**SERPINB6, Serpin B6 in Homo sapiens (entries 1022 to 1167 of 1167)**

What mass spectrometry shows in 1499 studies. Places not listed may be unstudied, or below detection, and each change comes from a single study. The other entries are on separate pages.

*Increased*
• day 34 vs day 22 of differentiation — kidney organoids differentiated from human induced pluripotent stem cells — 1.9x (n=3)
• differentiation day 4 (96 h) vs proliferating myoblasts (day -1) — immortalized human KM155C25 skeletal muscle satellite cells — 1.5x (n=3)
• LNCaP prostate cancer cells vs benign RWPE-1 cells, both in MEM — human LNCaP prostate cancer cells vs human RWPE-1 benign prostate epithelial cells — 6.1x (n=3)
• day 15 of differentiation vs day 0, wild type — human LUHMES cells differentiated towards neurons in culture — 2.4x (n=3)
• fibrotic honeycomb airways vs non-fibrotic control airways — airway cells laser-microdissected from human lung tissue sections — 1.7x (n=6)
• co-culture with neural progenitor cells vs spheroids alone — human MCF-7 breast cancer cells FACS-sorted from 3D spheroids — 2.8x (n=4)
• STARD7 shRNA knockdown vs control shRNA — human MCF7 breast cancer cells — 1.6x (n=3)
• long-term estrogen-deprived (LTED) vs parental, both serum-starved and unstimulated — human MCF7 breast cancer cells — 1.6x (n=3)
• long-term estrogen-deprived (LTED) cells in their own estrogen-free medium vs parental cells in normal medium — human MCF7 breast cancer cells — 1.7x (n=3)
• long-term estrogen deprivation vs parental regular medium — human MCF7 breast cancer cells — 1.8x (n=3)
• palbociclib (7 days) vs DMSO, in serum-containing medium — human MDA-MB-231 breast cancer cells — 2x (n=2)
• palbociclib (7 days) vs DMSO, serum-free medium for the last 24 h — human MDA-MB-231 breast cancer cells — 1.7x (n=3)
• palbociclib (7 days) vs DMSO — serum-free culture medium of human MDA-MB-231 breast cancer cells — 2.2x (n=3)
• MDA-MB-231 triple-negative breast cancer cells vs non-tumorigenic MCF-10A cells — human MDA-MB-231 breast cancer cells vs human MCF-10A breast epithelial cells — 2.3x (n=9)
• radioresistant vs parental (radiosensitive) — human MDA-MB-231 triple-negative breast cancer cells — 1.9x (n=3)
• doxycycline-induced EWSR1-FLI1 knockdown vs untreated — human MHH-ES-1 Ewing sarcoma cells with doxycycline-inducible EWSR1-FLI1 shRNA — 2.4x (n=3)
• 100 nM crenolanib vs DMSO control — extracellular vesicles secreted by human MOLM-14 acute myeloid leukemia cells — 1.6x (n=3)
• 10 nM crenolanib plus 50 nM HPI-1 vs DMSO control — extracellular vesicles secreted by human MOLM-14 acute myeloid leukemia cells — 1.7x (n=3)
• M2a (M-CSF, then IL-4 and IL-13) vs M1 (GM-CSF, then LPS and IFN-γ) — primary human monocyte-derived macrophages differentiated in vitro from blood CD14+ monocytes — 2.3x (n=4)
• M2c (M-CSF, then IL-10) vs M1 (GM-CSF, then LPS and IFN-γ) — primary human monocyte-derived macrophages differentiated in vitro from blood CD14+ monocytes — 2.5x (n=4)
• DOT1L inhibitor plus EZH2 inhibitor vs DMSO — human OCI-Ly18 diffuse large B cell lymphoma cells — 2.5x (n=4)
• RMC-7977 (168 h) vs DMSO — human PANC-1 pancreatic cancer cells — 1.6x (n=3)
• day 59 duct-like organoids vs day 13 pancreatic progenitors — pancreatic cells differentiated in vitro from human embryonic stem cell line HUES8 — 1.8x (n=3)
• 5 uM brequinar (7 days) vs DMSO — human PaTu-8902 pancreatic cancer cells — 1.8x (n=3)
• PC3 prostate cancer cells vs benign RWPE-1 cells, both in MEM — human PC3 prostate cancer cells vs human RWPE-1 benign prostate epithelial cells — 6.3x (n=3)
• olaparib plus abiraterone (24 h) vs untreated — patient-derived organoids from metastatic prostate cancer (line B110L) — 2.2x (n=2)
• doxycycline-induced EWSR1-FLI1 knockdown vs untreated — human RD-ES Ewing sarcoma cells with doxycycline-inducible EWSR1-FLI1 shRNA — 1.6x (n=3)
• day 8 vs day 0 of neuronal induction, 2D culture — human ReNcell neural stem cells differentiated into neurons — 1.7x (n=2)
• day 18 vs day 0 of neuronal induction, 2D culture — human ReNcell neural stem cells differentiated into neurons — 1.6x (n=2)
• HFrEF with right ventricular dysfunction vs non-failing donor hearts — right ventricular myocardium of human hearts — 2.2x (n=10)
• abrocitinib 4 weeks vs before treatment, lesional skin — skin tape strips from adults with moderate-to-severe atopic dermatitis, abrocitinib arm — 2.5x (n=11)
• 8 days vs 0 min of differentiation — human pluripotent stem cells differentiating into cerebral organoids — 1.5x (n=4)
• MZ1-resistant vs parental — human SUM159 breast cancer cells — 1.6x (n=4)
• early-onset Alzheimer's disease vs age-matched cognitively unimpaired younger controls — post-mortem middle temporal lobe grey matter from human donors — 2x (n=11)
• PMA-differentiated M0 macrophages vs undifferentiated THP-1 monocytes — PMA-differentiated human THP-1 macrophages vs human THP-1 cells — 1.6x (n=3)
• BAP1 overexpression vs control — trophoblast organoids derived from human trophoblast stem cells — 1.9x (n=3)
• prostratin vs untreated — human U1 promonocytic cells latently infected with HIV-1 — 1.8x (n=3)
• DON vs untreated — human U1 promonocytic cells latently infected with HIV-1 — 2.1x (n=3)
• DON plus prostratin vs untreated — human U1 promonocytic cells latently infected with HIV-1 — 2x (n=3)
• CKD stage 5 vs CKD stage 1 — urine of adult people — 3x (n=9)

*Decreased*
• long-term zinc treatment vs untreated — human 22Rv1 prostate cancer cells — 2.1x (n=3)
• cisplatin vs dimethylformamide vehicle — human A549 lung carcinoma cells — 1.6x (n=5)
• term vs second trimester gestation — extracellular vesicles isolated from human amniotic fluid — 1.8x (n=6)
• EBV infection (2 days) vs uninfected — primary B cells isolated from human peripheral blood and cultured — 1.5x (n=3)
• EBV infection (4 days) vs uninfected — primary B cells isolated from human peripheral blood and cultured — 2x (n=3)
• EBV infection (7 days) vs uninfected — primary B cells isolated from human peripheral blood and cultured — 2.6x (n=3)
• EBV infection (14 days) vs uninfected — primary B cells isolated from human peripheral blood and cultured — 5.5x (n=3)
• EBV infection (28 days) vs uninfected — primary B cells isolated from human peripheral blood and cultured — 11x (n=3)
• adipogenic differentiation (14 days) vs undifferentiated — human bone marrow-derived mesenchymal stromal cells expanded in culture — 3.1x (n=5)
• development group (neonates and infants) vs children and adults — brain microvessels isolated from post-mortem human cortex — 3.7x (n=10)
• subarachnoid hemorrhage vs control — cerebrospinal fluid from human patients — 1.5x (n=4)
• IKKα knockout vs wild type — human colorectal cancer patient-derived organoid cells — 2.7x (n=3)
• invasive carcinoma vs FOXJ1-negative epithelium — laser-microdissected epithelial cells from human fallopian tube lesions and high-grade serous carcinoma — 2.3x (n=6)
• Barth syndrome vs non-failing donors — left ventricular heart tissue of humans — 1.6x (n=13)
• HCMV infection (72 h) vs mock, in wild-type cells — human HFF-1 foreskin fibroblasts — 1.7x (n=4)
• HCMV infection (72 h) vs mock, in ZAP knockout cells — human HFF-1 foreskin fibroblasts — 1.6x (n=4)
• MG132 (from 2 h after infection) vs no MG132, in vaccinia virus infection at 12 h — human HFFF-TERT fibroblasts — 1.4x (n=3)
• iPSC 201B7 vs parental dermal fibroblasts — human induced pluripotent stem cells 201B7 vs human dermal fibroblasts HDF1388 in culture — 12x (n=3)
• aneurysm tissue without thrombus vs control aorta — infrarenal abdominal aorta tissue from human adults — 4.7x (n=5)
• ATP6V1E1 knockdown vs non-targeting control — lysosomes isolated by Lyso-IP from human K562 CRISPRi cells (total lysosomal extract) — 1.3x (n=3)
• chromophobe renal cell carcinoma tumour vs adjacent healthy kidney tissue — adjacent non-tumour kidney tissue from patients with chromophobe renal cell carcinoma — 2.1x (n=10)
• lung adenocarcinoma vs matched adjacent normal lung — surgically resected lung tissue from lung adenocarcinoma patients — 1.9x (n=22)
• lung tumor vs normal tumor-adjacent tissue — lung tissue of non-small cell lung cancer patients — 1.8x (n=25)
• squamous cell carcinoma vs adenocarcinoma — early-stage non-small cell lung cancer tumours — 1.3x (n=32)
• squamous cell carcinoma vs adenocarcinoma — primary non-small cell lung tumours from patients — 1.8x (n=24)
• pancreatic ductal adenocarcinoma vs normal — formalin-fixed paraffin-embedded pancreas tissue from people — 2x (n=9)
• prostate cancer (all five grades pooled) vs benign prostatic hyperplasia — prostate tissue from men after radical prostatectomy — 3.9x (n=5)
• day 18 vs day 0 of neuronal induction, 3D culture — human ReNcell neural stem cells differentiated into neurons — 1.5x (n=2)
• 48 h after enzymatic dissociation vs undissociated monolayer — human induced pluripotent stem cell-derived retinal pigment epithelium monolayers — 1.6x (n=3)
• EPEC-1 infection (2 h) vs uninfected — human SNU-C5 colorectal cancer cells — 4.7x (n=2)
• EPEC-2 infection (2 h) vs uninfected — human SNU-C5 colorectal cancer cells — 1.9x (n=2)
• EPEC-1 TirAA infection (2 h) vs uninfected — human SNU-C5 colorectal cancer cells — 5.8x (n=2)
• leiomyosarcoma vs undifferentiated pleomorphic sarcoma — formalin-fixed paraffin-embedded soft tissue sarcoma tumours from patients — 1.6x (n=10)
• primary ciliary dyskinesia vs cystic fibrosis before therapy — sputum of adults and adolescents — 1.7x (n=29)
• 2% DMSO vs N2B27 medium without DMSO — human naive pluripotent stem cells differentiated in 2D culture toward trophectoderm — 1.5x
• TNF plus Smac mimetic plus IDN-6556 (7 h) vs untreated — culture supernatant of human U937 cells — 3.2x (n=4)
• IDN-6556 added to TNF plus Smac mimetic (7 h) — culture supernatant of human U937 cells — 2.7x (n=4)
• TBXT-inhibiting DARPin D4 vs control DARPin E3_5, both with non-targeting sgRNA — human UM-Chor1 chordoma cells expressing Cas9 — 2.4x (n=3)
• TBXT-inhibiting DARPin D4 vs control DARPin E3_5, both with IGFBP3 knockout — human UM-Chor1 chordoma cells expressing Cas9 — 1.6x (n=3)
• etoposide-resistant WERI-ETOR vs parental WERI-RB1 — human WERI-RB1 retinoblastoma cells — 1.7x (n=5)

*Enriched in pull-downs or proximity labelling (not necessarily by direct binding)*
• RPN11-tag pull-down vs untagged wild-type control, both crosslinked — streptavidin pull-downs from human HCT116 cells — 3x (n=2)
• RPN11-biotin pull-down vs untagged wild-type control, not crosslinked — streptavidin pull-downs from human HCT116 cells — quantified only in RPN11 bait (n=2)
• APEX2-ULK1 vs APEX2 alone, both with FIP200 siRNA — APEX2 proximity-labelling streptavidin pull-downs from human HEK293 Flp-In T-REx cells — 2.5x (n=3)
• TMEM192-3xHA vs TMEM192-2xFLAG IP, in parental cells — lysosome immunoprecipitations from human 293T cells expressing tagged TMEM192 — quantified only in PAR HA LysoIP (n=4)
• TMEM192-3xHA vs TMEM192-2xFLAG IP, in TECPR2 mutant cells — lysosome immunoprecipitations from human 293T cells expressing tagged TMEM192 — quantified only in MUT HA LysoIP (n=4)
• probe-labelled vs no-probe control, in normal tumor-adjacent tissue — normal tumor-adjacent lung tissue of non-small cell lung cancer patients — 2.1x (n=10)

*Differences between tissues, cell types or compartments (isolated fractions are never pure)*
• embryonal carcinoma cells vs foreskin fibroblasts — Homo sapiens — 3x lower (n=3)
• late vs early endosomes, infected without amphotericin B — Homo sapiens A549 cells — 9.1x higher (n=3)
• primary adipocytes vs stromal vascular fraction — Homo sapiens — 1.7x higher (n=7)
• anion exchange late peak vs protein extract — guanidine-HCl extracts of thoracic aortic aneurysm tissue from patients — 2.3x higher (n=3)
• anion exchange early peak vs protein extract — guanidine-HCl extracts of thoracic aortic aneurysm tissue from patients — 2.4x higher (n=3)
• density fraction 4 (endo-lysosomal-enriched EVs) vs fraction 1 (plasma membrane-enriched EVs) — extracellular vesicles isolated by density gradient from postmortem brain tissue of individuals with Alzheimer's disease — 2.1x lower (n=8)
• density fraction 7 (mitochondria-enriched EVs) vs fraction 4 (endo-lysosomal-enriched EVs) — extracellular vesicles isolated by density gradient from postmortem brain tissue of individuals with Alzheimer's disease — 1.5x lower (n=8)
• density fraction 8 vs fraction 1 — extracellular vesicles isolated by density gradient from postmortem brain tissue of individuals with Alzheimer's disease — 2.4x lower (n=5)
• MAIT cells vs non-MAIT CD3+ T cells — FACS-sorted T cell populations from peripheral blood of healthy adult volunteers — 2.5x lower (n=3)
• MAIT cells vs non-MAIT CD8+ T cells — FACS-sorted T cell populations from peripheral blood of healthy adult volunteers — 2.3x lower (n=3)
• nucleus vs cytosol, resting cells — Homo sapiens CD4+ T cells — 5.7x lower (n=3)
• membrane/organelle fraction vs cytosol, resting cells — Homo sapiens CD4+ T cells — 3.3x lower (n=3)
• CD8+ T cells vs B cells — Homo sapiens — 2.6x higher (n=4)
• nucleus vs cytoplasm in mock-infected cells — Homo sapiens cultured cells — 25x lower (n=4)
• cultured fibroblasts vs cultured keratinocytes — Homo sapiens — 2.3x higher (n=5)
• supermeres vs extracellular vesicle pellet, 2D culture — conditioned medium of human DiFi colorectal cancer cells — quantified only in Supermere 2D (n=3)
• supermeres vs extracellular vesicle pellet, 3D culture — conditioned medium of human DiFi colorectal cancer cells — 2.7x higher (n=3)
• embryonic stem cells vs foreskin fibroblasts — Homo sapiens — 6.6x lower (n=3)
• epithelium overlying fibroblastic foci vs IPF alveoli — laser-capture microdissected formalin-fixed lung tissue from humans — 1.8x lower (n=11)
• FOXJ1-positive vs FOXJ1-negative epithelium — laser-microdissected epithelial cells from human fallopian tube lesions and high-grade serous carcinoma — 1.9x higher (n=25)
• fibroblastic foci vs IPF alveoli — laser-capture microdissected formalin-fixed lung tissue from humans — 1.7x lower (n=12)
• fibroblasts vs iPSCs — Homo sapiens — 6x higher (n=3)
• foreskin fibroblasts vs H9 embryonic stem cells — Homo sapiens — 4.1x higher (n=3)
• foreskin fibroblasts vs HS980 embryonic stem cells — Homo sapiens — 3.6x higher (n=3)
• nuclear vs cytoplasmic fraction, mock-infected — Homo sapiens foreskin fibroblasts — 7.3x lower (n=3)
• immortalized HCMEC/D3 cells vs primary HBMVEC — Homo sapiens — 1.9x lower (n=3)
• HCT116 vs HCT15 cells, both with BSA vehicle — Homo sapiens — 1.8x higher (n=6)
• nuclear fraction vs cytoplasmic fraction — Homo sapiens HEK293F cells — 8.3x lower (n=4)
• microsomes vs cell lysate — human HEK293T cells expressing cleavable epitope-tagged SEC61b — 1.6x lower (n=3)
• hepatic stellate cells vs hepatocytes — Homo sapiens — 13x higher (n=3)
• HT-29 cells vs iPSCs — Homo sapiens — 3.4x higher (n=3)
• Huh-7 Lunet hepatoma cells vs HEK293 cells — Homo sapiens — 3.1x lower (n=4)
• HUVECs vs iPSCs — Homo sapiens — 13x higher (n=3)
• KURAMOCHI vs NIHOVCAR3 cells — Homo sapiens — 2x higher (n=6)
• CD44-negative GLAST-negative oligodendrocyte-like cells vs CD44-positive GLAST-positive astrocyte-like cells — sorted cells of the IDH1-mutant astrocytoma-derived line LGG275 after growth factor withdrawal — 1.8x lower (n=3)
• liver sinusoidal endothelial cells vs hepatocytes — Homo sapiens — 17x higher (n=3)
• MoVes vs small EVs — extracellular vesicles from human MDA-MB-231 breast cancer cells — 2.1x higher (n=3)
• nucleus vs whole cell input — human neural stem cells — 2.3x lower (n=4)
• nucleus vs cytosol — human neural stem cells — 3.2x lower (n=4)
• hSYN1::dTomato+ neurons vs SOX2::EGFP+ progenitors at day 60 — Homo sapiens — 1.6x lower (n=3)
• hSYN1::dTomato+ neurons vs SOX2::EGFP+ progenitors at day 90 — Homo sapiens — 2x lower (n=3)
• hSYN1::dTomato+ neurons vs SOX2::EGFP+ progenitors at day 120 — Homo sapiens — 1.6x lower (n=3)
• islets vs exocrine tissue, non-pregnant — Homo sapiens — 2.2x lower (n=6)
• PC3 vs 22RV1 cells, both vehicle controls in full medium — Homo sapiens — 2x higher (n=2)
• regulatory T cells vs conventional CD4+ T cells — Homo sapiens — 1.5x lower (n=3)
• RKO cells vs iPSCs — Homo sapiens — 2.7x higher (n=3)
• fast-twitch vs slow-twitch fibers, before training — Homo sapiens skeletal muscle fibers — 1.5x lower (n=5)
• small extracellular vesicles vs cell lysate — human SW480 colorectal cancer cells — 1.9x higher (n=3)
• large extracellular vesicles vs cell lysate — human SW480 colorectal cancer cells — 2.3x higher (n=3)
• small extracellular vesicles vs cell lysate — human SW620 colorectal cancer cells — 1.5x higher (n=3)
• large extracellular vesicles vs cell lysate — human SW620 colorectal cancer cells — 2.2x higher (n=3)
• extruded nanovesicles vs whole cell lysate — Homo sapiens trophectoderm stem cells — 8.9x lower (n=5)
• extracellular vesicles vs whole cell lysate — Homo sapiens trophectoderm stem cells — 2.1x higher (n=6)
• type 2 vs type 1 fibres, before training — Homo sapiens — 1.5x lower (n=5)
• visceral vs subcutaneous adipose tissue — Homo sapiens — 1.9x higher (n=32)
• whole adipose tissue vs stromal vascular fraction — Homo sapiens — 1.6x higher (n=7)
• white matter vs cortex in control brain — laser-microdissected formalin-fixed post-mortem human brain tissue — 3.3x higher (n=3)

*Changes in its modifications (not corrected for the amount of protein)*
• K246 acetylation (P35237): HDAC3 knockout with catalytically inactive HDAC3 vs wild type — human HAP1 cells — 1.7x lower (n=3)
• K98 acetylation (P35237): HDAC3 knockout with catalytically inactive HDAC3 vs wild type — human HAP1 cells — 2.5x lower (n=3)
• S151 phosphorylation (P35237): DYRK1A(WT)-SFB overexpression vs parental — human RPE-1 retinal pigment epithelial cells — 1.6x higher (n=4)